# Electron transfer flavoprotein-ubiquinone oxidoreductase (Etf-QO) in Drosophila melanogaster [Q7JWF1]

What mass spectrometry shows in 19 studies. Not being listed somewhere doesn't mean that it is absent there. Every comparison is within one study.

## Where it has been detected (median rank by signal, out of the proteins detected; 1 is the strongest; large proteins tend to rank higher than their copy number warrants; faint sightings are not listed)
flight muscle — rank 250 of 2200 (1 study)
head — rank 550 of 5300 (3 studies, 390 to 660)
prepupa — rank 710 of 6900 (1 study)
larva — rank 630 of 5100 (2 studies, 530 to 730)
whole body — rank 640 of 4300 (2 studies, 580 to 700)
trachea — rank 320 of 700 (1 study)
midgut — rank 480 of 1400 (3 studies, 410 to 570)
embryo — rank 560 of 1600 (1 study)
S2R+ cells — rank 940 of 4200 (1 study)
testis — rank 1600 of 5700 (1 study)

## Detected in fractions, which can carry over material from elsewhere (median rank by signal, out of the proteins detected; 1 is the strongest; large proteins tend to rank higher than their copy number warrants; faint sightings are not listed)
S2 cells, lipid droplets — rank 670 of 4100 (1 study)
brain, mitochondria — rank 590 of 2000 (1 study)
L2-4 cells, membranes — rank 930 of 3900 (1 study)

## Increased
P. entomophila infection (6 h) vs uninfected — dissected guts of adult male Drosophila melanogaster — 2.5-fold (n=5)
P. entomophila infection (16 h) vs uninfected — dissected guts of adult male Drosophila melanogaster — 3.1-fold (n=5)
P. entomophila infection (16 h) vs uninfected — dissected guts of adult female Drosophila melanogaster — 3-fold (n=5)

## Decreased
salm knockdown vs wild type — indirect flight muscles of adult Drosophila melanogaster — 2.1-fold (n=2)

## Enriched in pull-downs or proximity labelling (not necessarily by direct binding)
Golgi Mgat2-TurboID vs cytosolic V5-TurboID labeling — NeutrAvidin pull-downs of biotinylated proteins from fat body of Drosophila melanogaster larvae 6 h after wing imaginal disc ablation — 23-fold (n=3)
ER BirA*G3-ER vs cytosolic V5-TurboID labeling — NeutrAvidin pull-downs of biotinylated proteins from fat body of Drosophila melanogaster larvae 6 h after wing imaginal disc ablation — 24-fold (n=3)
Golgi Mgat2-TurboID vs cytosolic V5-TurboID labeling — NeutrAvidin pull-downs of biotinylated proteins from fat body of Drosophila melanogaster larvae 0 h after wing imaginal disc ablation — 8.2-fold (n=3)
ER BirA*G3-ER vs cytosolic V5-TurboID labeling — NeutrAvidin pull-downs of biotinylated proteins from fat body of Drosophila melanogaster larvae 0 h after wing imaginal disc ablation — 17-fold (n=3)
Golgi Mgat2-TurboID vs lacZ without TurboID — NeutrAvidin pull-downs of biotinylated proteins from fat body of Drosophila melanogaster larvae 0 h after wing imaginal disc ablation — 2.5-fold (n=3)

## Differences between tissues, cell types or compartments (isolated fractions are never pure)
jump muscle vs flight muscle — Drosophila melanogaster — 3.8-fold lower (n=2)